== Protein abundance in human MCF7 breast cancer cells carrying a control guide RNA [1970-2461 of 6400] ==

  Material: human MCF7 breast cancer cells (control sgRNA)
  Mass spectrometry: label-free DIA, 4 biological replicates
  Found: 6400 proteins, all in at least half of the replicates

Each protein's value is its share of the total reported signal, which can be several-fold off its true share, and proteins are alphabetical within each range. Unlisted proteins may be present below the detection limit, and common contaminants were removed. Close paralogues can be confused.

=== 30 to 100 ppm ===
ATP-binding cassette sub-family B member 6 (ABCB6); Lysophosphatidylserine lipase ABHD12 (ABHD12); Acetyl-CoA carboxylase 1 (ACACA); Golgi resident protein GCP60 (ACBD3); Long-chain-fatty-acid--CoA ligase 1 (ACSL1); Aminoacylase-1 (ACY1); Adipose-secreted signaling protein (ADISSP); ADP-ribosylhydrolase ARH3 (ADPRS); Afadin (AFDN); Arf-GAP domain and FG repeat-containing protein 1 (AGFG1); Protein argonaute-2 (AGO2); Adenylate kinase isoenzyme 1 (AK1); Adenylate kinase 4, mitochondrial (AK4); Aldo-keto reductase family 1 member C3 (AKR1C3); Aldehyde dehydrogenase family 16 member A1 (ALDH16A1); Aldehyde dehydrogenase X, mitochondrial (ALDH1B1); Succinate-semialdehyde dehydrogenase, mitochondrial (ALDH5A1); Chitobiosyldiphosphodolichol beta-mannosyltransferase (ALG1); Dolichyl pyrophosphate Glc1Man9GlcNAc2 alpha-1,3-glucosyltransferase (ALG8); Ankyrin-3 (ANK3); Ankyrin repeat domain-containing protein 17 (ANKRD17/ANKHD1); Amyloid beta precursor protein binding family B member 2 (APBB2); Amyloid-beta precursor protein (APP); Arfaptin-2 (ARFIP2); ADP-ribosylation factor-like protein 2 (ARL2); Armadillo repeat-containing X-linked protein 3 (ARMCX3); Actin-related protein 2/3 complex subunit 1A (ARPC1A); Beta-arrestin-1 (ARRB1); Activating signal cointegrator 1 complex subunit 3 (ASCC3).
Argininosuccinate synthase (ASS1); Sodium/potassium-transporting ATPase subunit beta-3 (ATP1B3); ATP synthase F(0) complex subunit k, mitochondrial (ATP5MK); ATP synthase mitochondrial F1 complex assembly factor 2 (ATPAF2); Ataxin-3 (ATXN3); Ataxin-7-like protein 3B (ATXN7L3B); BAR/IMD domain-containing adapter protein 2 (BAIAP2); Tyrosine-protein kinase BAZ1B (BAZ1B); Basal cell adhesion molecule (BCAM); Pre-mRNA-splicing factor SPF27 (BCAS2); BRCA2 and CDKN1A-interacting protein (BCCIP); Protein bicaudal D homolog 2 (BICD2); BolA-like protein 1 (BOLA1); Calcium-binding protein 39 (CAB39); Adenylyl cyclase-associated protein 2 (CAP2); Calpastatin (CAST); Catalase (CAT); Coiled-coil domain-containing protein 12 (CCDC12); Cyclin-dependent kinase 9 (CDK9); CCAAT/enhancer-binding protein zeta (CEBPZ); Cilia- and flagella-associated protein 20 (CFAP20); Craniofacial development protein 1 (CFDP1); Cingulin (CGN); Charged multivesicular body protein 2b (CHMP2B); Charged multivesicular body protein 5 (CHMP5); Probable cytosolic iron-sulfur protein assembly protein CIAO1 (CIAO1); Cyclin-dependent kinases regulatory subunit 1 (CKS1B); ATP-dependent Clp protease proteolytic subunit, mitochondrial (CLPP); Lipid scramblase CLPTM1L (CLPTM1L).
COX assembly mitochondrial protein 2 homolog (CMC2); CCR4-NOT transcription complex subunit 1 (CNOT1); Protein canopy homolog 3 (CNPY3); Cytochrome c oxidase assembly factor 3 homolog, mitochondrial (COA3); Conserved oligomeric Golgi complex subunit 1 (COG1); Conserved oligomeric Golgi complex subunit 4 (COG4); Coilin (COIL); Procollagen galactosyltransferase 1 (COLGALT1); COP9 signalosome complex subunit 7a (COPS7A); COP9 signalosome complex subunit 8 (COPS8); Coactosin-like protein (COTL1); Cytochrome c oxidase assembly protein COX16 homolog, mitochondrial (COX16); Cytochrome c oxidase subunit 7A2-like, mitochondrial (COX7A2L); Cytochrome c oxidase subunit 7C, mitochondrial (COX7C); Copine-1 (CPNE1); Cleavage and polyadenylation specificity factor subunit 1 (CPSF1); Carnitine O-palmitoyltransferase 2, mitochondrial (CPT2); Adapter molecule crk (CRK); Dihydropyrimidinase-related protein 1 (CRMP1/DPYSL2); Cystatin-C (CST3); Catenin beta-1 (CTNNB1); CTP synthase 2 (CTPS2); Cytochrome b5 type B (CYB5B); Cytochrome b-245 chaperone 1 (CYBC1); Cytoplasmic FMR1-interacting protein 1 (CYFIP1); DCN1-like protein 1 (DCUN1D1); DNA damage-binding protein 2 (DDB2); Probable ATP-dependent RNA helicase DDX10 (DDX10); Probable ATP-dependent RNA helicase DDX41 (DDX41).
Probable ATP-dependent RNA helicase DDX56 (DDX56); Peroxisomal 2,4-dienoyl-CoA reductase [(3E)-enoyl-CoA-producing] (DECR2); DNA fragmentation factor subunit alpha (DFFA); Dehydrogenase/reductase SDR family member 7B (DHRS7B); Pre-mRNA-splicing factor ATP-dependent RNA helicase DHX16 (DHX16); Endoribonuclease Dicer (DICER1); Divergent protein kinase domain 2A (DIPK2A); Exosome complex exonuclease RRP44 (DIS3); Disks large homolog 1 (DLG1); Disks large-associated protein 4 (DLGAP4); Dynein axonemal assembly factor 5 (DNAAF5); DnaJ homolog subfamily B member 6 (DNAJB6); DnaJ homolog subfamily C member 1 (DNAJC1); DnaJ homolog subfamily C member 3 (DNAJC3); DnaJ homolog subfamily C member 5 (DNAJC5); DnaJ homolog subfamily C member 7 (DNAJC7); DNL-type zinc finger protein (DNLZ); Probable C-mannosyltransferase DPY19L4 (DPY19L4); Cytoplasmic dynein 1 light intermediate chain 1 (DYNC1LI1); Nondiscriminating glutamyl-tRNA synthetase EARS2, mitochondrial (EARS2); Proteasome adapter and scaffold protein ECM29 (ECPAS); Early endosome antigen 1 (EEA1); Eukaryotic translation initiation factor 1b (EIF1B/EIF1); Interferon-induced, double-stranded RNA-activated protein kinase (EIF2AK2); Translation initiation factor eIF2B subunit epsilon (EIF2B5); Eukaryotic initiation factor 4A-II (EIF4A2); Zinc phosphodiesterase ELAC protein 2 (ELAC2); ER membrane protein complex subunit 6 (EMC6); Echinoderm microtubule-associated protein-like 4 (EML4).
Endonuclease G, mitochondrial (ENDOG); Enolase-phosphatase E1 (ENOPH1); Band 4.1-like protein 1 (EPB41L1); Epidermal growth factor receptor kinase substrate 8-like protein 1 (EPS8L1); Endoplasmic reticulum aminopeptidase 1 (ERAP1); Erlin-1 (ERLIN1); Persulfide dioxygenase ETHE1, mitochondrial (ETHE1); Exocyst complex component 4 (EXOC4); Exocyst complex component 7 (EXOC7); Exosome complex component RRP45 (EXOSC9); Fatty acid-binding protein 5 (FABP5); FAS-associated factor 1 (FAF1); Fumarylacetoacetase (FAH); F-box/LRR-repeat protein 18 (FBXL18); Fermitin family homolog 2 (FERMT2); Forkhead box protein K1 (FOXK1); Fascin (FSCN1); Plasma alpha-L-fucosidase (FUCA2); RNA-binding protein FXR2 (FXR2); Cyclin-G-associated kinase (GAK); N-acetylgalactosaminyltransferase 7 (GALNT7); Gigaxonin (GAN); Transcriptional repressor p66-alpha (GATAD2A/GATAD2B); GRIP and coiled-coil domain-containing protein 2 (GCC2); Glutaryl-CoA dehydrogenase, mitochondrial (GCDH); GDNF family receptor alpha-1 (GFRA1); Gamma-glutamyl hydrolase (GGH); Beta-galactosidase (GLB1); Glutaminase kidney isoform, mitochondrial (GLS).
Mannose-1-phosphate guanylyltransferase regulatory subunit alpha (GMPPA); GMP reductase 2 (GMPR2); Guanine nucleotide-binding protein G(q) subunit alpha (GNAQ); Golgi phosphoprotein 3 (GOLPH3); GPI-anchor transamidase component GPAA1 (GPAA1); Gephyrin (GPHN); G-patch domain and KOW motifs-containing protein (GPKOW); Protein GREB1 (GREB1); Glycogen synthase kinase-3 beta (GSK3B); General transcription factor IIF subunit 2 (GTF2F2); General transcription factor 3C polypeptide 2 (GTF3C2); General transcription factor 3C polypeptide 3 (GTF3C3); General transcription factor 3C polypeptide 5 (GTF3C5); Beta-glucuronidase (GUSB); Holocytochrome c-type synthase (HCCS); Hepatoma-derived growth factor-related protein 3 (HDGFL3); Haloacid dehalogenase-like hydrolase domain-containing 5 (HDHD5); HEAT repeat-containing protein 1 (HEATR1); Lymphoid-specific helicase (HELLS); 3'-5' exoribonuclease HELZ2 (HELZ2); Probable E3 ubiquitin-protein ligase HERC4 (HERC4); Huntingtin-interacting protein 1-related protein (HIP1R); HLA class I histocompatibility antigen, A alpha chain (HLA-A); Porphobilinogen deaminase (HMBS); Heterogeneous nuclear ribonucleoprotein L-like (HNRNPLL); Hippocalcin-like protein 1 (HPCAL1); Inactive hydroxysteroid dehydrogenase-like protein 1 (HSDL1); Hydroxysteroid dehydrogenase-like protein 2 (HSDL2); Heat shock 70 kDa protein 14 (HSPA14).
Huntingtin-interacting protein K (HYPK); Immunoglobulin-binding protein 1 (IGBP1); Immunoglobulin superfamily member 3 (IGSF3); Protein Red (IK); U3 small nucleolar ribonucleoprotein protein IMP3 (IMP3); U3 small nucleolar ribonucleoprotein protein IMP4 (IMP4); Inosine-5'-monophosphate dehydrogenase 1 (IMPDH1); Integrin alpha-3 (ITGA3); Integrin alpha-E (ITGAE); Intersectin-2 (ITSN2); Protein jagunal homolog 1 (JAGN1); Lysine-specific histone demethylase 1A (KDM1A); Uncharacterized protein KIAA0513 (KIAA0513); Kinesin-like protein KIF7 (KIF7); KIF-binding protein (KIFBP); Kelch domain-containing protein 4 (KLHDC4); Importin subunit alpha-5 (KPNA1); Importin subunit alpha-3 (KPNA4); LanC-like protein 2 (LANCL2); La-related protein 7 (LARP7); Ribosomal biogenesis protein LAS1L (LAS1L); DNA ligase 1 (LIG1); Putative RNA-binding protein Luc7-like 1 (LUC7L); Microtubule-actin cross-linking factor 1, isoforms 1/2/3/4/5 (MACF1); Dual specificity mitogen-activated protein kinase kinase 2 (MAP2K2); MAP/microtubule affinity-regulating kinase 3 (MARK3/MARK2); Methylcrotonoyl-CoA carboxylase subunit alpha, mitochondrial (MCCC1); Induced myeloid leukemia cell differentiation protein Mcl-1 (MCL1); tRNA (guanine-N(7)-)-methyltransferase (METTL1).
tRNA N(3)-cytidine methyltransferase METTL2B (METTL2B); Microfibrillar-associated protein 1 (MFAP1); Methylated-DNA--protein-cysteine methyltransferase (MGMT); Melanoma inhibitory activity protein 2 (MIA2); MICOS complex subunit MIC10 (MICOS10); MICOS complex subunit MIC13 (MICOS13); Migration and invasion enhancer 1 (MIEN1); Melanophilin (MLPH); ER membrane protein complex subunit 5 (MMGT1); MMS19 nucleotide excision repair protein homolog (MMS19); Multiple myeloma tumor-associated protein 2 (MMTAG2); MOB kinase activator 3A (MOB3A); Mortality factor 4-like protein 1 (MORF4L1); Mortality factor 4-like protein 2 (MORF4L2); U3 small nucleolar ribonucleoprotein protein MPP10 (MPHOSPH10); Large ribosomal subunit protein uL11m (MRPL11); Large ribosomal subunit protein uL13m (MRPL13); Large ribosomal subunit protein uL18m (MRPL18); Large ribosomal subunit protein uL23m (MRPL23); Large ribosomal subunit protein uL3m (MRPL3); Large ribosomal subunit protein mL38 (MRPL38); Large ribosomal subunit protein mL41 (MRPL41); Large ribosomal subunit protein mL44 (MRPL44); Large ribosomal subunit protein mL53 (MRPL53); Large ribosomal subunit protein mL54 (MRPL54); Large ribosomal subunit protein mL55 (MRPL55); Large ribosomal subunit protein mL62 (MRPL58); Small ribosomal subunit protein uS10m (MRPS10); Small ribosomal subunit protein uS14m (MRPS14).
Small ribosomal subunit protein bS21m (MRPS21); Large ribosomal subunit protein mL65 (MRPS30); Small ribosomal subunit protein mS31 (MRPS31); Small ribosomal subunit protein mS33 (MRPS33); Small ribosomal subunit protein uS5m (MRPS5); Small ribosomal subunit protein uS9m (MRPS9); DNA mismatch repair protein Msh3 (MSH3); RNA-binding protein Musashi homolog 2 (MSI2); Metastasis-associated protein MTA1 (MTA1/MTA3); Metaxin-1 (MTX1); Metaxin-2 (MTX2); Mucin-1 (MUC1); Myosin light chain kinase, smooth muscle (MYLK); Unconventional myosin-Vb (MYO5B); N-alpha-acetyltransferase 35, NatC auxiliary subunit (NAA35); Gamma-soluble NSF attachment protein (NAPG); Condensin complex subunit 1 (NCAPD2); Condensin complex subunit 3 (NCAPG); SH2/SH3 adapter protein NCK1 (NCK1); Protein NDRG3 (NDRG3); NADH dehydrogenase [ubiquinone] 1 alpha subcomplex subunit 2 (NDUFA2); NADH dehydrogenase [ubiquinone] 1 alpha subcomplex subunit 6 (NDUFA6); NADH dehydrogenase [ubiquinone] 1 alpha subcomplex assembly factor 3 (NDUFAF3); NADH dehydrogenase [ubiquinone] 1 beta subcomplex subunit 1 (NDUFB1); NADH dehydrogenase [ubiquinone] 1 beta subcomplex subunit 5, mitochondrial (NDUFB5); NADH dehydrogenase [ubiquinone] 1 beta subcomplex subunit 7 (NDUFB7); NADH dehydrogenase [ubiquinone] iron-sulfur protein 7, mitochondrial (NDUFS7); NADH dehydrogenase [ubiquinone] flavoprotein 2, mitochondrial (NDUFV2); Nebulette (NEBL).
Nectin-2 (NECTIN2); Negative elongation factor C/D (NELFCD); Negative elongation factor E (NELFE); Ribosome quality control complex subunit NEMF (NEMF); NFU1 iron-sulfur cluster scaffold homolog, mitochondrial (NFU1); Nuclear transcription factor Y subunit beta (NFYB); Nuclear transcription factor Y subunit gamma (NFYC); Na(+)/H(+) exchange regulatory cofactor NHE-RF2 (NHERF2); NHL repeat-containing protein 2 (NHLRC2); NF-kappa-B-activating protein (NKAP); NF-kappa-B-repressing factor (NKRF); Glycylpeptide N-tetradecanoyltransferase 1 (NMT1); Nucleolar complex protein 4 homolog (NOC4L); Nucleolar protein 11 (NOL11); U3 small nucleolar RNA-associated protein NOL7 (NOL7); H/ACA ribonucleoprotein complex subunit 3 (NOP10); Ribosome biogenesis protein NOP53 (NOP53); Nardilysin (NRDC); 5'-nucleotidase domain-containing protein 1 (NT5DC1); 5'-nucleotidase domain-containing protein 2 (NT5DC2); Cancer-related nucleoside-triphosphatase (NTPCR); Cytosolic Fe-S cluster assembly factor NUBP1 (NUBP1); Tudor-interacting repair regulator protein (NUDT16L1); Nuclear pore complex protein Nup133 (NUP133); Nuclear pore complex protein Nup155 (NUP155); Nuclear pore complex protein Nup160 (NUP160); Nucleoporin p54 (NUP54); Nuclear pore glycoprotein p62 (NUP62); Nuclear pore complex protein Nup85 (NUP85).
Nuclear pore complex protein Nup98-Nup96 (NUP98); Nuclear RNA export factor 1 (NXF1); Protein OS-9 (OS9); Oxysterol-binding protein 1 (OSBP); Oxysterol-binding protein-related protein 2 (OSBPL2); Osteoclast-stimulating factor 1 (OSTF1); Protein kinase C and casein kinase substrate in neurons protein 3 (PACSIN3); Poly(A) polymerase alpha (PAPOLA); Protein PAXX (PAXX); Pterin-4-alpha-carbinolamine dehydratase 2 (PCBD2); Pericentrin (PCNT); Protein RRP5 homolog (PDCD11); Programmed cell death protein 5 (PDCD5); Protein disulfide-isomerase A5 (PDIA5); PDZ and LIM domain protein 7 (PDLIM7); Sister chromatid cohesion protein PDS5 homolog A (PDS5A); Xaa-Pro dipeptidase (PEPD); Peroxisomal membrane protein PEX14 (PEX14); Phosphoribosylformylglycinamidine synthase (PFAS); Profilin-3 (PFN3); PHD finger protein 6 (PHF6); GPI-anchor transamidase component PIGT (PIGT); Type 1 phosphatidylinositol 4,5-bisphosphate 4-phosphatase (PIP4P1); Pirin (PIR); Phosphatidylinositol transfer protein alpha isoform (PITPNA); Serine/threonine-protein kinase N2 (PKN2); Phospholipase A-2-activating protein (PLAA); Pleckstrin homology domain-containing family A member 6 (PLEKHA6); Pleiotropic regulator 1 (PLRG1).
Phosphomevalonate kinase (PMVK); Pogo transposable element with ZNF domain (POGZ); Polymerase delta-interacting protein 2 (POLDIP2); DNA-directed RNA polymerase I subunit RPA1 (POLR1A); DNA-directed RNA polymerases I and III subunit RPAC1 (POLR1C); DNA-directed RNA polymerase II subunit RPB2 (POLR2B); Protein phosphatase 1A (PPM1A); Serine/threonine-protein phosphatase 2A 56 kDa regulatory subunit delta isoform (PPP2R5D); Serine/threonine-protein phosphatase 2A 56 kDa regulatory subunit epsilon isoform (PPP2R5E); Calcineurin subunit B type 1 (PPP3R1); Serine/threonine-protein phosphatase 4 regulatory subunit 2 (PPP4R2); Serine/threonine-protein phosphatase 4 regulatory subunit 3B (PPP4R3B/PPP4R3A); Serine/threonine-protein phosphatase 6 catalytic subunit (PPP6C); Polyglutamine-binding protein 1 (PQBP1); 5'-AMP-activated protein kinase catalytic subunit alpha-1 (PRKAA1); 5'-AMP-activated protein kinase subunit gamma-1 (PRKAG1); Interferon-inducible double-stranded RNA-dependent protein kinase activator A (PRKRA); Phosphoribosyl pyrophosphate synthase-associated protein 2 (PRPSAP2/PRPSAP1); Protein PRRC2C (PRRC2C); Prostasin (PRSS8); Peroxiredoxin-like 2A (PRXL2A); 26S proteasome non-ATPase regulatory subunit 10 (PSMD10); Proteasome inhibitor PI31 subunit (PSMF1); Small ribosomal subunit protein mS39 (PTCD3); Prostaglandin E synthase 2 (PTGES2); Protein tyrosine phosphatase type IVA 1 (PTP4A1); Tyrosine-protein phosphatase non-receptor type 6 (PTPN6); Receptor-type tyrosine-protein phosphatase F (PTPRF); Pituitary tumor-transforming gene 1 protein-interacting protein (PTTG1IP).
Pseudouridylate synthase 1 homolog (PUS1); Putative uncharacterized protein FLJ39060 (Q8N8P6); Queuosine 5'-phosphate N-glycosylase/hydrolase (QNG1); Ras-related protein Rab-32 (RAB32); Ras-related protein Rab-4A (RAB4A); Geranylgeranyl transferase type-2 subunit alpha (RABGGTA); mRNA export factor RAE1 (RAE1); E3 SUMO-protein ligase RanBP2 (RANBP2); Rap1 GTPase-GDP dissociation stimulator 1 (RAP1GDS1); Ras-related protein Rap-2c (RAP2C); Serine hydrolase RBBP9 (RBBP9); RNA-binding protein 10 (RBM10); RNA-binding protein 12 (RBM12); RNA-binding protein 28 (RBM28); RNA-binding protein 3 (RBM3); RNA 3'-terminal phosphate cyclase-like protein (RCL1); Retinol dehydrogenase 14 (RDH14); Replication factor C subunit 3 (RFC3); Replication factor C subunit 4 (RFC4); Man(5)GlcNAc(2)-PP-dolichol translocation protein RFT1 (RFT1); GTP-binding protein Rheb (RHEB); Rho-related GTP-binding protein RhoG (RHOG); Ribosomal oxygenase 1 (RIOX1); Replication protein A 14 kDa subunit (RPA3); Ribosomal protein S6 kinase alpha-3 (RPS6KA3); Ras suppressor protein 1 (RSU1); Replication termination factor 2 (RTF2); RUN and FYVE domain-containing protein 1 (RUFY1); Scaffold attachment factor B2 (SAFB2).
Serine--tRNA ligase, mitochondrial (SARS2); Lysosome membrane protein 2 (SCARB2); 45 kDa calcium-binding protein (SDF4); Serine dehydratase-like (SDSL); Translocation protein SEC62 (SEC62); Translocation protein SEC63 homolog (SEC63); Selenocysteine insertion sequence-binding protein 2 (SECISBP2); Protein sel-1 homolog 1 (SEL1L); Semaphorin-4C (SEMA4C); Leukocyte elastase inhibitor (SERPINB1); Splicing factor 3B subunit 5 (SF3B5); Sedoheptulokinase (SHPK); Single Ig IL-1-related receptor (SIGIRR); Paired amphipathic helix protein Sin3a (SIN3A); NAD-dependent protein deacylase sirtuin-5, mitochondrial (SIRT5); Mitochondrial glutamate carrier 1 (SLC25A22); ADP/ATP translocase 1 (SLC25A4); CMP-sialic acid transporter (SLC35A1); Sodium-coupled neutral amino acid symporter 1 (SLC38A1); Zinc transporter ZIP11 (SLC39A11); Solute carrier family 67 member A1 (SLC67A1); Synaptosomal-associated protein 23 (SNAP23); SNW domain-containing protein 1 (SNW1); Sorting nexin-12 (SNX12); Sorting nexin-27 (SNX27); Superoxide dismutase [Mn], mitochondrial (SOD2); Sperm-associated antigen 7 (SPAG7); C-Jun-amino-terminal kinase-interacting protein 4 (SPAG9); 28S rRNA (uridine-N(3))-methyltransferase (SPOUT1).
Squalene monooxygenase (SQLE); Signal recognition particle 19 kDa protein (SRP19); SRSF protein kinase 2 (SRPK2); Translocon-associated protein subunit gamma (SSR3); Translocon-associated protein subunit delta (SSR4); Cohesin subunit SA-2 (STAG2); STAM-binding protein (STAMBP); Starch-binding domain-containing protein 1 (STBD1); Serine/threonine-protein kinase 38 (STK38); Syntaxin-17 (STX17); Syntaxin-5 (STX5); Syntaxin-6 (STX6); Syntaxin-binding protein 3 (STXBP3); Small ubiquitin-related modifier 2 (SUMO2); Transcription elongation factor SPT5 (SUPT5H); Transcription elongation factor SPT6 (SUPT6H); Transcription initiation factor TFIID subunit 6 (TAF6); Threonine--tRNA ligase, mitochondrial (TARS2); Tubulin-specific chaperone C (TBCC); Transducin beta-like protein 3 (TBL3); FAST kinase domain-containing protein 4 (TBRG4); T-box transcription factor TBX2 (TBX2); Tudor and KH domain-containing protein (TDRKH); Testis-expressed protein 264 (TEX264); Transcription factor AP-2 gamma (TFAP2C); Trans-Golgi network integral membrane protein 2 (TGOLN2); Thrombospondin-1 (THBS1); THO complex subunit 1 (THOC1); THO complex subunit 3 (THOC3).
Thimet oligopeptidase (THOP1); Fructose-2,6-bisphosphatase TIGAR (TIGAR); Mitochondrial import inner membrane translocase subunit Tim17-B (TIMM17B); Mitochondrial import inner membrane translocase subunit Tim23 (TIMM23); Mitochondrial import inner membrane translocase subunit TIM44 (TIMM44); Tight junction protein 2 (TJP2); Transducin-like enhancer protein 3 (TLE3); Toll-like receptor 3 (TLR3); Protein TMED8 (TMED8); Transmembrane protein 11, mitochondrial (TMEM11); Putative divalent cation/proton antiporter TMEM165 (TMEM165); Protein kish-A (TMEM167A); Transmembrane protein 192 (TMEM192); Protein O-mannosyl-transferase TMTC3 (TMTC3); Torsin-1A-interacting protein 2 (TOR1AIP2); Tropomyosin beta chain (TPM2); Taperin (TPRN); TNF receptor-associated factor 2 (TRAF2); Trafficking protein particle complex subunit 2-like protein (TRAPPC2L); Trafficking protein particle complex subunit 5 (TRAPPC5); tRNA (adenine(58)-N(1))-methyltransferase catalytic subunit TRMT61A (TRMT61A); CCA tRNA nucleotidyltransferase 1, mitochondrial (TRNT1); Translin-associated protein X (TSNAX); Tetraspanin-13 (TSPAN13); Testis-specific Y-encoded-like protein 5 (TSPYL5); Alpha-taxilin (TXLNA); Thioredoxin reductase 1, cytoplasmic (TXNRD1); UDP-N-acetylhexosamine pyrophosphorylase-like protein 1 (UAP1L1); Ubiquitin-like modifier-activating enzyme 5 (UBA5).
Ubiquitin-conjugating enzyme E2 G2 (UBE2G2); Ubiquitin domain-containing protein UBFD1 (UBFD1); E3 ubiquitin-protein ligase UBR4 (UBR4); UBX domain-containing protein 4 (UBXN4); Uridine-cytidine kinase 1 (UCK1); Protein unc-13 homolog D (UNC13D); Ubiquitin carboxyl-terminal hydrolase 4 (USP4/USP15); Ubiquitin carboxyl-terminal hydrolase 9X (USP9X); Small subunit processome component 20 homolog (UTP20); Something about silencing protein 10 (UTP3); Vitamin K epoxide reductase complex subunit 1-like protein 1 (VKORC1L1); Vacuolar protein sorting-associated protein 28 homolog (VPS28); Vacuolar protein sorting-associated protein 8 homolog (VPS8); von Willebrand factor A domain-containing protein 8 (VWA8); WASH complex subunit 4 (WASHC4); WASH complex subunit 5 (WASHC5); WW domain-binding protein 2 (WBP2); WD repeat domain phosphoinositide-interacting protein 3 (WDR45B); WD repeat-containing protein 75 (WDR75); WD repeat-containing protein 82 (WDR82); Wolframin (WFS1); Exportin-7 (XPO7); DNA repair protein XRCC1 (XRCC1); Protein YIPF4 (YIPF4); Transcriptional repressor protein YY1 (YY1); Zinc finger CCCH domain-containing protein 18 (ZC3H18); Zinc finger CCCH domain-containing protein 4 (ZC3H4); Protein ZNRD2 (ZNRD2).